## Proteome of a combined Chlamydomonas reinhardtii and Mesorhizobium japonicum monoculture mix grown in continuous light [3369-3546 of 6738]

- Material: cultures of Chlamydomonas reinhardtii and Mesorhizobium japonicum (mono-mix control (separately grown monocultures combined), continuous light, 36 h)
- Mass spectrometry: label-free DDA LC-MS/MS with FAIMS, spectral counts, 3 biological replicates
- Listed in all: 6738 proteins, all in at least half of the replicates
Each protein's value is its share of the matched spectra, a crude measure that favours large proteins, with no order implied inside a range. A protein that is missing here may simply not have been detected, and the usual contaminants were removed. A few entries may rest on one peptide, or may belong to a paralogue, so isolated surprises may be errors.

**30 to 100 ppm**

| Id | Protein | Matched species |
| --- | --- | --- |
| CHLRE_01g001657v5 | DUF4470 domain-containing protein | Chlamydomonas reinhardtii |
| CHLRE_01g010400v5 | Uncharacterized protein | Chlamydomonas reinhardtii |
| CHLRE_01g018650v5 | PHD-type domain-containing protein | Chlamydomonas reinhardtii |
| CHLRE_01g022250v5 | Large ribosomal subunit protein uL3m | Chlamydomonas reinhardtii |
| CHLRE_01g025450v5 | Dynein regulatory complex protein 9 | Chlamydomonas reinhardtii |
| CHLRE_01g028600v5 | Ketoreductase domain-containing protein | Chlamydomonas reinhardtii |
| CHLRE_01g030450v5 | ubiquitinyl hydrolase 1 | Chlamydomonas reinhardtii |
| CHLRE_01g037400v5 | peptidylprolyl isomerase | Chlamydomonas reinhardtii |
| CHLRE_01g040200v5 | non-specific serine/threonine protein kinase | Chlamydomonas reinhardtii |
| CHLRE_01g043000v5 | Radical SAM core domain-containing protein | Chlamydomonas reinhardtii |
| CHLRE_02g075850v5 | Protein kinase domain-containing protein | Chlamydomonas reinhardtii |
| CHLRE_02g085650v5 | TatD related DNase | Chlamydomonas reinhardtii |
| CHLRE_02g090600v5 | Uncharacterized protein | Chlamydomonas reinhardtii |
| CHLRE_02g092250v5 | peptidylprolyl isomerase | Chlamydomonas reinhardtii |
| CHLRE_02g099800v5 | Uncharacterized protein | Chlamydomonas reinhardtii |
| CHLRE_02g100200v5 | Mitochondrial NADH:ubiquinone oxidoreductase 19 kDa subunit | Chlamydomonas reinhardtii |
| CHLRE_02g110450v5 | Uncharacterized protein | Chlamydomonas reinhardtii |
| CHLRE_02g118250v5 | DM2 domain-containing protein | Chlamydomonas reinhardtii |
| CHLRE_02g141626v5 | type I protein arginine methyltransferase | Chlamydomonas reinhardtii |
| CHLRE_03g150850v5 | RBR-type E3 ubiquitin transferase | Chlamydomonas reinhardtii |
| CHLRE_03g155650v5 | Clathrin light chain | Chlamydomonas reinhardtii |
| CHLRE_03g157300v5 | poly(A)-specific ribonuclease | Chlamydomonas reinhardtii |
| CHLRE_03g158150v5 | Uncharacterized protein | Chlamydomonas reinhardtii |
| CHLRE_03g170150v5 | C2 domain-containing protein | Chlamydomonas reinhardtii |
| CHLRE_03g170350v5 | Uncharacterized protein | Chlamydomonas reinhardtii |
| CHLRE_03g173000v5 | Uncharacterized protein | Chlamydomonas reinhardtii |
| CHLRE_03g176400v5 | Protein kinase domain-containing protein | Chlamydomonas reinhardtii |
| CHLRE_03g179300v5 | Uncharacterized protein | Chlamydomonas reinhardtii |
| CHLRE_03g184151v5 | N-acetyltransferase domain-containing protein | Chlamydomonas reinhardtii |
| CHLRE_03g186150v5 | Optic atrophy 3 protein | Chlamydomonas reinhardtii |
| CHLRE_03g189500v5 | Uncharacterized protein | Chlamydomonas reinhardtii |
| CHLRE_03g189605v5 | Uncharacterized protein | Chlamydomonas reinhardtii |
| CHLRE_03g190750v5 | Thymidylate kinase | Chlamydomonas reinhardtii |
| CHLRE_03g194000v5 | Pre-mRNA-splicing factor SLU7 | Chlamydomonas reinhardtii |
| CHLRE_03g196450v5 | Plus3 domain-containing protein | Chlamydomonas reinhardtii |
| CHLRE_03g197800v5 | Dilute domain-containing protein | Chlamydomonas reinhardtii |
| CHLRE_03g201776v5 | RWD domain-containing protein | Chlamydomonas reinhardtii |
| CHLRE_03g203800v5 | Uncharacterized protein | Chlamydomonas reinhardtii |
| CHLRE_03g204450v5 | 4Fe-4S ferredoxin-type domain-containing protein | Chlamydomonas reinhardtii |
| CHLRE_03g205750v5 | C-CAP/cofactor C-like domain-containing protein | Chlamydomonas reinhardtii |
| CHLRE_03g211745v5 | Uncharacterized protein | Chlamydomonas reinhardtii |
| CHLRE_04g216902v5 | Dynein assembly factor with WD repeat domains 1 | Chlamydomonas reinhardtii |
| CHLRE_04g221350v5 | OCRE domain-containing protein | Chlamydomonas reinhardtii |
| CHLRE_04g230732v5 | Sulfotransferase | Chlamydomonas reinhardtii |
| CHLRE_04g232602v5 | Thioredoxin domain-containing protein | Chlamydomonas reinhardtii |
| CHLRE_05g240800v5 | Uncharacterized protein | Chlamydomonas reinhardtii |
| CHLRE_05g244250v5 | Dynein axonemal heavy chain 7 | Chlamydomonas reinhardtii |
| CHLRE_05g244900v5 | AI-2E family transporter | Chlamydomonas reinhardtii |
| CHLRE_06g272250v5 | Pherophorin domain-containing protein | Chlamydomonas reinhardtii |
| CHLRE_06g278170v5 | FAS1 domain-containing protein | Chlamydomonas reinhardtii |
| CHLRE_06g278196v5 | MaoC-like domain-containing protein | Chlamydomonas reinhardtii |
| CHLRE_06g280800v5 | Tetratricopeptide SHNi-TPR domain-containing protein | Chlamydomonas reinhardtii |
| CHLRE_06g286250v5 | Mitochondrial carrier protein | Chlamydomonas reinhardtii |
| CHLRE_06g291400v5 | GHMP kinase N-terminal domain-containing protein | Chlamydomonas reinhardtii |
| CHLRE_06g292400v5 | Uncharacterized protein | Chlamydomonas reinhardtii |
| CHLRE_06g296400v5 | Isovaleryl-CoA dehydrogenase, mitochondrial | Chlamydomonas reinhardtii |
| CHLRE_06g303700v5 | Uncharacterized protein | Chlamydomonas reinhardtii |
| CHLRE_06g308150v5 | J domain-containing protein | Chlamydomonas reinhardtii |
| CHLRE_06g309300v5 | rRNA adenine N(6)-methyltransferase | Chlamydomonas reinhardtii |
| CHLRE_06g310050v5 | CAAX prenyl protease 2/Lysostaphin resistance protein A-like domain-containing protein | Chlamydomonas reinhardtii |
| CHLRE_07g325950v5 | SPX domain-containing protein | Chlamydomonas reinhardtii |
| CHLRE_07g326050v5 | Kinesin motor domain-containing protein | Chlamydomonas reinhardtii |
| CHLRE_07g328850v5 | non-specific serine/threonine protein kinase | Chlamydomonas reinhardtii |
| CHLRE_07g331000v5 | Proteasome inhibitor PI31 subunit | Chlamydomonas reinhardtii |
| CHLRE_07g334250v5 | SET domain-containing protein | Chlamydomonas reinhardtii |
| CHLRE_07g348250v5 | Ribosome biogenesis protein NOP53 | Chlamydomonas reinhardtii |
| CHLRE_07g349250v5 | Cupin type-2 domain-containing protein | Chlamydomonas reinhardtii |
| CHLRE_08g360350v5 | Arginine deiminase | Chlamydomonas reinhardtii |
| CHLRE_08g362750v5 | Endonuclease | Chlamydomonas reinhardtii |
| CHLRE_08g372400v5 | E2 ubiquitin-conjugating enzyme | Chlamydomonas reinhardtii |
| CHLRE_08g375950v5 | UVR domain-containing protein | Chlamydomonas reinhardtii |
| CHLRE_08g385050v5 | mitogen-activated protein kinase | Chlamydomonas reinhardtii |
| CHLRE_09g388208v5 | Pirin N-terminal domain-containing protein | Chlamydomonas reinhardtii |
| CHLRE_09g406600v5 | Uncharacterized protein | Chlamydomonas reinhardtii |
| CHLRE_09g413650v5 | Uncharacterized protein | Chlamydomonas reinhardtii |
| CHLRE_10g418500v5 | Uncharacterized protein | Chlamydomonas reinhardtii |
| CHLRE_10g422201v5 | HMA domain-containing protein | Chlamydomonas reinhardtii |
| CHLRE_10g428500v5 | Fe2OG dioxygenase domain-containing protein | Chlamydomonas reinhardtii |
| CHLRE_10g428550v5 | Pterin-binding domain-containing protein | Chlamydomonas reinhardtii |
| CHLRE_10g438700v5 | Small-subunit processome Utp12 domain-containing protein | Chlamydomonas reinhardtii |
| CHLRE_10g442400v5 | G10 protein | Chlamydomonas reinhardtii |
| CHLRE_10g443850v5 | Uncharacterized protein | Chlamydomonas reinhardtii |
| CHLRE_10g460050v5 | Chloroplast Flu-like protein long form | Chlamydomonas reinhardtii |
| CHLRE_10g466450v5 | RRM domain-containing protein | Chlamydomonas reinhardtii |
| CHLRE_11g467541v5 | CBS domain-containing protein | Chlamydomonas reinhardtii |
| CHLRE_11g467574v5 | CTLH domain-containing protein | Chlamydomonas reinhardtii |
| CHLRE_11g467633v5 | Uncharacterized protein | Chlamydomonas reinhardtii |
| CHLRE_11g467769v5 | Uncharacterized protein | Chlamydomonas reinhardtii |
| CHLRE_11g480851v5 | Nucleotide-diphospho-sugar transferase domain-containing protein | Chlamydomonas reinhardtii |
| CHLRE_12g496200v5 | Exportin-T | Chlamydomonas reinhardtii |
| CHLRE_12g497750v5 | Trehalose 6-phosphate phosphatase | Chlamydomonas reinhardtii |
| CHLRE_12g500650v5 | RNB domain-containing protein | Chlamydomonas reinhardtii |
| CHLRE_12g505950v5 | Mitochondrial import inner membrane translocase subunit TIM50 | Chlamydomonas reinhardtii |
| CHLRE_12g510450v5 | 40S ribosomal protein S28 | Chlamydomonas reinhardtii |
| CHLRE_12g516450v5 | Uncharacterized protein | Chlamydomonas reinhardtii |
| CHLRE_12g520550v5 | Importin N-terminal domain-containing protein | Chlamydomonas reinhardtii |
| CHLRE_12g521450v5 | ATP-dependent Clp protease proteolytic subunit | Chlamydomonas reinhardtii |
| CHLRE_12g526850v5 | RNA helicase | Chlamydomonas reinhardtii |
| CHLRE_12g536800v5 | Uncharacterized protein | Chlamydomonas reinhardtii |
| CHLRE_12g540450v5 | Uncharacterized protein | Chlamydomonas reinhardtii |
| CHLRE_12g543902v5 | glycerol kinase | Chlamydomonas reinhardtii |
| CHLRE_12g551900v5 | Uncharacterized protein | Chlamydomonas reinhardtii |
| CHLRE_12g554350v5 | Uncharacterized protein | Chlamydomonas reinhardtii |
| CHLRE_12g557252v5 | ELMO domain-containing protein | Chlamydomonas reinhardtii |
| CHLRE_12g558250v5 | V-SNARE coiled-coil homology domain-containing protein | Chlamydomonas reinhardtii |
| CHLRE_13g566050v5 | Small nuclear ribonucleoprotein G | Chlamydomonas reinhardtii |
| CHLRE_13g577500v5 | t-SNARE coiled-coil homology domain-containing protein | Chlamydomonas reinhardtii |
| CHLRE_13g577900v5 | Chromatin target of PRMT1 protein C-terminal domain-containing protein | Chlamydomonas reinhardtii |
| CHLRE_13g578150v5 | 4-hydroxy-4-methyl-2-oxoglutarate aldolase | Chlamydomonas reinhardtii |
| CHLRE_13g582350v5 | Ubiquitin-like modifier-activating enzyme 5 | Chlamydomonas reinhardtii |
| CHLRE_13g585850v5 | UDP-N-acetylglucosamine transferase subunit ALG13 | Chlamydomonas reinhardtii |
| CHLRE_13g587150v5 | Histone acetyltransferase | Chlamydomonas reinhardtii |
| CHLRE_13g606850v5 | Uncharacterized protein | Chlamydomonas reinhardtii |
| CHLRE_13g607650v5 | EF-hand domain-containing protein | Chlamydomonas reinhardtii |
| CHLRE_14g612000v5 | Protein kinase domain-containing protein | Chlamydomonas reinhardtii |
| CHLRE_14g613200v5 | CobW C-terminal domain-containing protein | Chlamydomonas reinhardtii |
| CHLRE_14g614050v5 | Uncharacterized protein | Chlamydomonas reinhardtii |
| CHLRE_14g617100v5 | Uncharacterized protein | Chlamydomonas reinhardtii |
| CHLRE_14g618860v5 | Uncharacterized protein | Chlamydomonas reinhardtii |
| CHLRE_14g629500v5 | Coiled-coil domain-containing protein | Chlamydomonas reinhardtii |
| CHLRE_15g640400v5 | RAP domain-containing protein | Chlamydomonas reinhardtii |
| CHLRE_16g648350v5 | proline dehydrogenase | Chlamydomonas reinhardtii |
| CHLRE_16g649050v5 | guanylate cyclase | Chlamydomonas reinhardtii |
| CHLRE_16g651350v5 | Ubiquitin-like domain-containing protein | Chlamydomonas reinhardtii |
| CHLRE_16g656300v5 | Dihydrodipicolinate reductase N-terminal domain-containing protein | Chlamydomonas reinhardtii |
| CHLRE_16g657000v5 | Transcription initiation factor TFIID subunit 10 | Chlamydomonas reinhardtii |
| CHLRE_16g665550v5 | Cyclin-D1-binding protein 1-like N-terminal domain-containing protein | Chlamydomonas reinhardtii |
| CHLRE_16g673900v5 | DNA-directed RNA polymerase III subunit RPC3 | Chlamydomonas reinhardtii |
| CHLRE_16g674250v5 | RRM domain-containing protein | Chlamydomonas reinhardtii |
| CHLRE_16g678000v5 | Uncharacterized protein | Chlamydomonas reinhardtii |
| CHLRE_16g686173v5 | PPIase cyclophilin-type domain-containing protein | Chlamydomonas reinhardtii |
| CHLRE_16g687300v5 | Uncharacterized protein | Chlamydomonas reinhardtii |
| CHLRE_16g689700v5 | D-isomer specific 2-hydroxyacid dehydrogenase NAD-binding domain-containing protein | Chlamydomonas reinhardtii |
| CHLRE_16g692650v5 | Peptidase S9 prolyl oligopeptidase catalytic domain-containing protein | Chlamydomonas reinhardtii |
| CHLRE_16g694450v5 | J domain-containing protein | Chlamydomonas reinhardtii |
| CHLRE_17g697350v5 | Pre-mRNA-splicing factor SPF27 | Chlamydomonas reinhardtii |
| CHLRE_17g699150v5 | Uncharacterized protein | Chlamydomonas reinhardtii |
| CHLRE_17g700250v5 | Uncharacterized protein | Chlamydomonas reinhardtii |
| CHLRE_17g704850v5 | adenine phosphoribosyltransferase | Chlamydomonas reinhardtii |
| CHLRE_17g708000v5 | PAS domain-containing protein | Chlamydomonas reinhardtii |
| CHLRE_17g712600v5 | Protein kinase domain-containing protein | Chlamydomonas reinhardtii |
| CHLRE_17g715300v5 | Polycystin cation channel PKD1/PKD2 domain-containing protein | Chlamydomonas reinhardtii |
| CHLRE_17g717750v5 | Uncharacterized protein | Chlamydomonas reinhardtii |
| CHLRE_17g732250v5 | Uncharacterized protein | Chlamydomonas reinhardtii |
| cutC | PF03932 family protein CutC | Mesorhizobium japonicum |
| dapF | Diaminopimelate epimerase | Mesorhizobium japonicum |
| ddlB | D-alanine--D-alanine ligase B | Mesorhizobium japonicum |
| IFT57 | Intraflagellar transport protein 57 | Chlamydomonas reinhardtii |
| metN | Methionine import ATP-binding protein MetN | Mesorhizobium japonicum |
| omp10 | Outer membrane lipoprotein omp10 homolog | Mesorhizobium japonicum |
| rpsJ | Small ribosomal subunit protein uS10 | Mesorhizobium japonicum |
| tam | Trans-aconitate 2-methyltransferase | Mesorhizobium japonicum |
| trmB | tRNA (guanine-N(7)-)-methyltransferase | Mesorhizobium japonicum |
| WP_010909165.1 | SH3 domain-containing protein | Mesorhizobium japonicum |
| WP_010909234.1 | spermidine/putrescine ABC transporter substrate-binding protein | Mesorhizobium japonicum |
| WP_010909772.1 | class I poly(R)-hydroxyalkanoic acid synthase | Mesorhizobium japonicum |
| WP_010910049.1 | FAD-dependent oxidoreductase | Mesorhizobium japonicum |
| WP_010910313.1 | Zn-dependent hydrolase | Mesorhizobium japonicum |
| WP_010910667.1 | catalase | Mesorhizobium japonicum |
| WP_010910798.1 | DUF427 domain-containing protein | Mesorhizobium japonicum |
| WP_010911009.1 | thioredoxin-disulfide reductase | Mesorhizobium japonicum |
| WP_010911013.1 | SIS domain-containing protein | Mesorhizobium japonicum |
| WP_010911201.1 | NADP-dependent oxidoreductase | Mesorhizobium japonicum |
| WP_010911422.1 | sarcosine oxidase subunit alpha | Mesorhizobium japonicum |
| WP_010911558.1 | multidrug efflux RND transporter permease subunit | Mesorhizobium japonicum |
| WP_010911565.1 | ribonuclease D | Mesorhizobium japonicum |
| WP_010911592.1 | aldo/keto reductase | Mesorhizobium japonicum |
| WP_010912407.1 | RidA family protein | Mesorhizobium japonicum |
| WP_010913469.1 | sugar ABC transporter substrate-binding protein | Mesorhizobium japonicum |
| WP_010913677.1 | aminotransferase | Mesorhizobium japonicum |
| WP_010914632.1 | ArgE/DapE family deacylase | Mesorhizobium japonicum |
| WP_010916030.1 | biotin synthase BioB | Mesorhizobium japonicum |
| WP_044548227.1 | OmpA family protein | Mesorhizobium japonicum |
| WP_044548569.1 | cyclic nucleotide-binding domain-containing thioredoxin-disulfide reductase | Mesorhizobium japonicum |
| WP_044548885.1 | tetratricopeptide repeat protein | Mesorhizobium japonicum |
| WP_044550377.1 | acyl-CoA carboxylase subunit beta | Mesorhizobium japonicum |
| WP_044550380.1 | alanyl-tRNA editing protein | Mesorhizobium japonicum |
| WP_162034374.1 | urease subunit alpha | Mesorhizobium japonicum |